ADP-ribosylation factor GTPase-activating protein 2 (ARFGAP2) in Homo sapiens (entries 1 to 260 of 780)

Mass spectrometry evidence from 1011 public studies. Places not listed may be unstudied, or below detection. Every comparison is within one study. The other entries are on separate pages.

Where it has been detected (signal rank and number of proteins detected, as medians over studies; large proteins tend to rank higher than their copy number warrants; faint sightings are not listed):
  foreskin fibroblasts [#830 of 7200 (1 study)]
  colon goblet cells [#840 of 6800 (1 study)]
  VL-17A cells [#800 of 6100 (1 study)]
  CHME3 cells [#630 of 3800 (1 study)]
  pancreatic stroma [#820 of 5300 (1 study)]
  embryoid bodies [#1000 of 7200 (1 study)]
  bone marrow mesenchymal stem cells [#1000 of 7100 (1 study)]
  midbrain organoids [#970 of 6300 (1 study)]
  MD55A3 cells [#1100 of 7700 (1 study)]
  SK-BR-3 cells [#940 of 5600 (3 studies, 730 to 1700)]
  HEK293A cells [#840 of 4400 (1 study)]
  perirhinal cortex [#900 of 4900 (1 study)]
  kidney tubules [#910 of 5000 (1 study)]
  exocrine pancreas parenchyma [#1000 of 5900 (1 study)]
  SCC13 cells [#890 of 4400 (1 study)]
  NCI-H1568 cells [#1200 of 7200 (1 study)]
  metastatic tumor [#640 of 2100 (1 study)]
  TIG-3 cells [#1200 of 6700 (1 study)]
  A673 cells [#1100 of 5900 (2 studies, 980 to 1200)]
  MKN45 cells [#710 of 2400 (1 study)]
  tumor [#1100 of 6200 (1 study)]
  MCF7 and T47D cells [#1300 of 7400 (1 study)]
  MM6 cells [#1100 of 5900 (1 study)]
  iPSC-derived neural cells [#1400 of 8300 (1 study)]
  KM12L4a cells [#1100 of 5600 (1 study)]
  CaOV3 cells [#1100 of 5000 (1 study)]
  CA1 region of hippocampus [#1100 of 5300 (1 study)]
  NUGC-4 cells [#730 of 2300 (1 study)]
  giant cell tumor of bone cells [#1300 of 7000 (1 study)]
  iPSC-derived dopaminergic neurons [#1500 of 8800 (1 study)]
  GSC456 glioblastoma stem cells [#1300 of 7000 (1 study)]
  NCI-H929 cells [#1500 of 8500 (1 study)]
  ABC-1 cells [#930 of 3300 (1 study)]
  iPSC-derived retinal pigment epithelium [#1400 of 7600 (1 study)]
  OCI-AML3 cells [#1100 of 4300 (3 studies, 1000 to 1600)]
  MUTZ-3 cells [#1100 of 4200 (1 study)]
  pancreas [#1200 of 5400 (4 studies, 550 to 2700)]
  osteosarcoma cells [#1400 of 7100 (1 study)]
  Mono-Mac-6 cells [#1300 of 6000 (1 study)]
  TT cells [#1500 of 8100 (1 study)]
  SKM-1 cells [#1300 of 6000 (1 study)]
  B-ALL cells [#710 of 1800 (1 study)]
  pancreatic neuroendocrine neoplasm [#1400 of 7000 (1 study)]
  retinal pigment epithelium [#1400 of 7100 (1 study)]
  HFFF-TERT fibroblasts (Homo sapiens with human cytomegalovirus) [#1300 of 5800 (1 study)]
  lymphoma cell lines [#1600 of 9100 (1 study)]
  prefrontal cortex [#1600 of 8500 (1 study)]
  SW1990 cells [#1500 of 7000 (1 study)]
  osteoblasts [#1500 of 7100 (1 study)]
  transplanted colon organoids [#1200 of 4700 (1 study)]
  entorhinal cortex [#1200 of 4800 (1 study)]
  A549-hACE2 cells (Homo sapiens with Severe acute respiratory syndrome coronavirus 2) [#1400 of 6700 (1 study)]
  NIH:OVCAR-3 cells [#1200 of 4900 (1 study)]
  HFFF2 cells [#1500 of 6700 (1 study)]
  metastatic pancreatic ductal adenocarcinoma tumor [#1500 of 7000 (1 study)]
  KBM-7 cells [#1600 of 7500 (1 study)]
  SIG-M5 cells [#1400 of 5800 (1 study)]
  A549-hACE2 cells [#1500 of 6700 (1 study)]
  BT-474 cells [#1400 of 5800 (4 studies, 1200 to 1700)]
  PL-21 cells [#1400 of 5700 (1 study)]
  OPM-2 cells [#1700 of 8100 (1 study)]
  HUVEC-CS cells [#1400 of 5900 (1 study)]
  SD-1 cells [#1400 of 5700 (1 study)]
  SEM cells [#1700 of 8100 (1 study)]
  RERF-LC-KJ cells [#1100 of 3300 (1 study)]
  LS180 cells [#2000 of 11000 (1 study)]
  T47D cells [#1200 of 4300 (8 studies, middle half 660 to 1500)]
  JeKo-1 cells [#1400 of 5500 (1 study)]
  LS1034 cells [#1700 of 7900 (1 study)]
  luminal progenitor cells [#1500 of 5800 (1 study)]
  kidney tubular epithelial cells [#1800 of 9200 (1 study)]
  1321N1 cells [#2000 of 11000 (1 study)]
  HT-29 cells [#1700 of 7500 (5 studies, 420 to 2900)]
  EOL-1 cells [#1500 of 5900 (1 study)]
  RPMI-8226 cells [#1500 of 6200 (2 studies, 1000 to 2000)]
  OCI-AML2 cells [#1400 of 5200 (2 studies, 1300 to 1500)]
  MRC-5 cells (Homo sapiens with Simian adenovirus Y25 with Severe acute respiratory syndrome coronavirus 2) [#1500 of 5900 (1 study)]
  SCC61 cells [#1100 of 3300 (1 study)]
  D283 Med cells [#1900 of 9600 (1 study)]
  A2780 cells [#1600 of 6100 (4 studies, 670 to 2200)]
  GP2d cells [#1600 of 6200 (1 study)]
  bone marrow plasma cells [#1400 of 4900 (2 studies, 1200 to 1600)]
  MDA-MB-468 cells [#1500 of 5600 (5 studies, 890 to 2000)]
  BeWo b30 cells [#1300 of 4000 (1 study)]
  Caco-2 cells [#1500 of 5700 (4 studies, 1100 to 2000)]
  breast tumor [#1300 of 4100 (7 studies, 1200 to 1600)]
  telencephalic organoids [#1500 of 5900 (1 study)]
  KG-1a cells [#1600 of 6000 (1 study)]
  ME-1 cells [#1500 of 5800 (1 study)]
  leukemic stem/progenitor cells [#1800 of 7800 (1 study)]
  esophagus [#1500 of 5800 (3 studies, 580 to 2000)]
  HaCaT cells [#1500 of 5800 (5 studies, 1100 to 2000)]
  OVSAHO cells [#1400 of 5000 (1 study)]
  iPSC-derived astrocytes (Homo sapiens with JC polyomavirus) [#1800 of 7600 (1 study)]
  articular chondrocytes [#1700 of 7200 (1 study)]
  MV4-11 cells [#1600 of 6300 (6 studies, 1200 to 1900)]
  pericytes (Homo sapiens with Human immunodeficiency virus 1 with Severe acute respiratory syndrome coronavirus 2) [#1600 of 6500 (1 study)]
  RC-K8 cells [#1800 of 7800 (1 study)]
  SW1463 cells [#1900 of 8600 (1 study)]
  SNU-387 cells [#1600 of 6300 (2 studies, 1200 to 2000)]
  CD4+ T cells [#1800 of 7700 (3 studies, 1700 to 3500)]
  mesenchymal stem cells [#1700 of 6900 (2 studies, 1400 to 2000)]
  pericytes (Homo sapiens with Severe acute respiratory syndrome coronavirus 2) [#1700 of 6500 (1 study)]
  MOLM-13 cells [#1600 of 5800 (3 studies, 1300 to 1700)]
  mesangial cells [#1700 of 6800 (1 study)]
  RS4;11 cells [#1600 of 5800 (1 study)]
  SK-OV-3 cells [#1500 of 4800 (3 studies, 1300 to 1900)]
  neural stem cells [#1900 of 8400 (2 studies, 1600 to 2300)]
  KMS-34 cells [#1400 of 4700 (1 study)]
  LM2 cells [#1800 of 7400 (1 study)]
  H9 embryonic stem cells [#1400 of 4600 (1 study)]
  293T cells (Homo sapiens with Severe acute respiratory syndrome coronavirus 2) [#1900 of 7600 (1 study)]
  mammary epithelial and breast cancer cell lines [#1400 of 4300 (1 study)]
  NB1 cells [#2000 of 8300 (2 studies, 1800 to 2100)]
  OCI-Ly1 cells [#1900 of 7900 (1 study)]
  HFE145 cells [#1000 of 2400 (1 study)]
  MCF10A cells [#1700 of 6300 (7 studies, 1100 to 2600)]
  OVCAR-3 cells [#1800 of 7300 (3 studies, 1400 to 3700)]
  OCI-AML5 cells [#1600 of 5900 (1 study)]
  MCF-7 cells [#1500 of 4600 (32 studies, middle half 1200 to 1600)]
  JJN-3 cells [#2000 of 8400 (1 study)]
  UT-7 cells [#1700 of 5900 (1 study)]
  OKF6/TERT1 cells [#1400 of 4100 (1 study)]
  MM.1S cells [#1600 of 5600 (8 studies, middle half 1300 to 1900)]
  mature monocyte-derived dendritic cells [#1300 of 3800 (1 study)]
  Capan-2 cells [#1500 of 4900 (1 study)]
  ML-2 cells [#1700 of 5800 (1 study)]
  CD4+CCR6+ T cells [#1500 of 5000 (1 study)]
  fibroblastic foci [#1100 of 2700 (1 study)]
  KG-1 cells [#1700 of 6000 (1 study)]
  mobilized peripheral blood CD34+ cells [#2000 of 8300 (1 study)]
  293T cells [#1900 of 7600 (1 study)]
  HGEK-16 gingival keratinocytes (Homo sapiens with Aggregatibacter aphrophilus with Aggregatibacter actinomycetemcomitans) [#1300 of 3300 (1 study)]
  AsPC-1 cells [#1600 of 5300 (2 studies)]
  liver spheroids [#1700 of 5900 (1 study)]
  SK-N-SH cells (Homo sapiens with Severe acute respiratory syndrome coronavirus 2) [#1500 of 4600 (1 study)]
  Flp-In T-REx 293 cells [#2000 of 8300 (1 study)]
  trophectoderm-like cells [#2100 of 8600 (1 study)]
  H460 cells [#1800 of 6500 (1 study)]
  CD34+ hematopoietic stem/progenitor cells [#1900 of 7000 (1 study)]
  HFFF-TERT fibroblasts [#1900 of 6900 (2 studies, 1700 to 2000)]
  KURAMOCHI cells [#1600 of 5100 (1 study)]
  NALM-6 cells [#2000 of 8100 (1 study)]
  SW620 cells [#1800 of 6700 (4 studies, 1500 to 2200)]
  pancreatic tumor [#2000 of 8200 (2 studies, 1700 to 2400)]
  colon organoids [#1700 of 5400 (2 studies, 1100 to 2300)]
  neural progenitor cells [#1800 of 6500 (4 studies, 970 to 2400)]
  anterior lens capsule [#1700 of 5500 (1 study)]
  cancer-associated fibroblasts [#1900 of 6700 (2 studies, 1800 to 2000)]
  peripheral blood mononuclear cells [#1800 of 6100 (4 studies, 1500 to 2800)]
  KM12 cells [#1700 of 5500 (2 studies, 1400 to 2000)]
  hESC-derived organoids [#1900 of 7200 (1 study)]
  MDA-MB-231-LM2 cells [#1700 of 5600 (1 study)]
  SET-2 cells [#1800 of 5900 (1 study)]
  HGEK-16 gingival keratinocytes [#1300 of 3100 (1 study)]
  HFFF-TERT fibroblasts (Homo sapiens with Vaccinia virus) [#1900 of 6900 (2 studies, 1700 to 2100)]
  BT-549 cells [#1800 of 5900 (4 studies, 1100 to 2600)]
  dermal lymphatic endothelial cells [#1600 of 4600 (1 study)]
  HBEC3-KT cells [#1600 of 4600 (1 study)]
  medulloblastoma tumor [#2100 of 8300 (1 study)]
  BJ-5ta cells [#1900 of 6400 (1 study)]
  HGEK-16 gingival keratinocytes (Homo sapiens with Aggregatibacter aphrophilus) [#1400 of 3300 (1 study)]
  motor cortex [#1300 of 3000 (1 study)]
  Huh7 cells (Homo sapiens with Severe acute respiratory syndrome coronavirus 2) [#1800 of 5900 (2 studies, 1500 to 2100)]
  aortic endothelial cells [#1900 of 6100 (2 studies, 1400 to 2300)]
  pluripotent stem cells [#1800 of 5600 (1 study)]
  hematopoietic stem cells [#1400 of 3500 (1 study)]
  K562 cells [#1800 of 5900 (23 studies, middle half 1200 to 2200)]
  HPNE cells [#1700 of 4900 (1 study)]
  SK-MEL-147 cells [#2100 of 8000 (1 study)]
  HGEK-16 gingival keratinocytes (Homo sapiens with Aggregatibacter actinomycetemcomitans) [#1400 of 3300 (1 study)]
  neurons [#1800 of 5800 (1 study)]
  EBC-1 cells [#2000 of 7100 (1 study)]
  hTERT RPE-1 cells [#2000 of 7100 (3 studies, 1500 to 2500)]
  double-positive cells [#1800 of 5800 (1 study)]
  skin organoid epidermis [#2000 of 7100 (1 study)]
  COR-L24 cells [#2200 of 8500 (1 study)]
  HaCaT cells (Homo sapiens with Human alphaherpesvirus 1) [#1800 of 5800 (1 study)]
  HFF-1 cells [#2000 of 7200 (2 studies, 1600 to 2500)]
  HPAF-II cells [#1400 of 3400 (2 studies, 1200 to 1600)]
  U937 cells [#1800 of 5400 (6 studies, 1000 to 2100)]
  ES-2 cells [#1700 of 4800 (1 study)]
  MOLT-4 cells [#1800 of 5600 (2 studies, 1400 to 2200)]
  PLB-985 cells [#1900 of 5900 (1 study)]
  Ramos cells [#1800 of 5500 (4 studies, 1600 to 2000)]
  lung endothelial cells [#2200 of 8500 (1 study)]
  cholangiocytes [#2100 of 7500 (1 study)]
  embryonic stem cells [#2100 of 7200 (5 studies, 1600 to 3500)]
  U1 cells (Homo sapiens with Human immunodeficiency virus 1) [#2000 of 6400 (1 study)]
  SKOV3-IP1 cells [#1900 of 6300 (1 study)]
  exocrine pancreas [#1900 of 5800 (2 studies, 1700 to 2000)]
  NCI-H292 cells [#1900 of 6000 (1 study)]
  Kasumi-1 cells [#1600 of 4500 (3 studies, 770 to 1700)]
  dermal microvascular endothelial cells [#2000 of 6700 (2 studies, 1500 to 2500)]
  low-grade serous ovarian carcinoma cell lines [#1800 of 5500 (1 study)]
  synovial membrane [#2100 of 7000 (1 study)]
  activated CD4+ T cells [#1400 of 3400 (1 study)]
  Huh-7 Lunet cells [#1300 of 2700 (1 study)]
  brain endothelial cells [#2300 of 8500 (1 study)]
  Huh7 cells (Homo sapiens with MERS coronavirus) [#2100 of 6900 (1 study)]
  kidney endothelial cells [#2300 of 8500 (1 study)]
  ovarian tumor [#2100 of 7300 (3 studies, 1800 to 2900)]
  intestine [#1200 of 2200 (1 study)]
  Ishikawa cells [#1800 of 5400 (2 studies, 1200 to 2500)]
  PC-3 cells [#2000 of 6400 (9 studies, middle half 1700 to 2100)]
  oral squamous cell carcinoma [#1700 of 4600 (1 study)]
  NCI-H1975 cells [#2200 of 7900 (1 study)]
  pancreatic cancer cell lines [#1500 of 3500 (1 study)]
  T-ALL cells [#2200 of 7500 (1 study)]
  Calu-3 cells (Homo sapiens with Severe acute respiratory syndrome coronavirus 2) [#2200 of 7400 (4 studies, 2100 to 2700)]
  intermediate monocytes [#1600 of 4100 (1 study)]
  HFFF-TERT fibroblasts (Homo sapiens with Human betaherpesvirus 5) [#2100 of 7000 (2 studies, 2000 to 2300)]
  melanoma tumor [#1300 of 2700 (1 study)]
  monocyte-derived mature dendritic cells [#1600 of 3900 (1 study)]
  HEL92.1.7 cells [#1900 of 5800 (1 study)]
  MRC-5 cells [#1700 of 4700 (2 studies, 1500 to 1900)]
  Huh7 cells [#2100 of 7200 (11 studies, middle half 1700 to 2700)]
  T cells [#1600 of 4000 (5 studies, 1100 to 2000)]
  THP-1 cells [#1700 of 4600 (18 studies, middle half 1300 to 2000)]
  urothelial cells (Homo sapiens with BK polyomavirus) [#2200 of 7500 (1 study)]
  Burkitt lymphoma tumor [#1800 of 4900 (1 study)]
  SNU-C5 cells (Homo sapiens with Escherichia coli) [#2400 of 9100 (1 study)]
  medulloblastoma [#2200 of 7700 (2 studies, 2100 to 2400)]
  BLM cells [#2300 of 7700 (1 study)]
  T24 cells [#1700 of 4400 (4 studies, 1300 to 2400)]
  SUM159PT cells [#1900 of 5600 (5 studies, 1300 to 2700)]
  brain microvascular endothelial cells [#1800 of 4900 (5 studies, 1400 to 2100)]
  induced regulatory T cells [#1500 of 3500 (1 study)]
  iPSC-derived neurons [#2100 of 6800 (6 studies, 1300 to 2800)]
  EGI-1 cells [#2000 of 5800 (1 study)]
  honeycomb cyst airway [#1500 of 3500 (1 study)]
  primary hepatocytes [#1900 of 5400 (2 studies, 1800 to 2000)]
  AML blasts [#2000 of 5800 (2 studies, 1700 to 2200)]
  ventricular zone [#1300 of 2600 (1 study)]
  1BR3-hTERT cells [#2200 of 7400 (1 study)]
  induced neurons [#2100 of 6700 (4 studies, 1900 to 3100)]
  iPSC-derived midbrain dopaminergic neurons [#2200 of 6800 (2 studies, 1600 to 2700)]
  QBI-293 cells [#2200 of 7000 (1 study)]
  THP-1 cells (Homo sapiens with Mycobacterium marinum) [#1400 of 3100 (1 study)]
  lung [#2000 of 5800 (5 studies, 1400 to 3200)]
  microglia [#2200 of 7200 (1 study)]
  pancreatic islets [#1800 of 4700 (3 studies, 950 to 2000)]
  SW480 cells [#2200 of 6900 (7 studies, 1700 to 3500)]
  SNU-C5 cells [#2300 of 8000 (1 study)]
  gastric cancer cell lines [#2300 of 7500 (1 study)]
  epidermis [#1300 of 2400 (2 studies, 860 to 1700)]
  HCT-15 cells [#2000 of 5900 (2 studies, 890 to 3200)]
  MNT-1 cells [#2000 of 5800 (2 studies, 1900 to 2100)]
  cancer cell lines [#2200 of 6900 (2 studies, 1900 to 2600)]
  iPSC-derived cardiomyocytes [#1800 of 4600 (8 studies, middle half 1600 to 2400)]
  Ewing sarcoma cells [#2300 of 7300 (1 study)]
  colorectal tumor [#1900 of 5100 (4 studies, 1700 to 3000)]
  endothelial colony forming cells [#2400 of 8300 (1 study)]
  pericytes [#2100 of 6500 (1 study)]
  LP-1 cells [#2400 of 8100 (1 study)]
  limbal epithelial stem cells [#1700 of 4100 (1 study)]
  AMO-1 cells [#1700 of 3900 (2 studies, 1200 to 2200)]
  trophoblast stem cells [#1900 of 5200 (2 studies, 1700 to 2100)]
  kidney cortex [#2100 of 6200 (1 study)]
  A-498 cells [#1900 of 5300 (2 studies, 1700 to 2100)]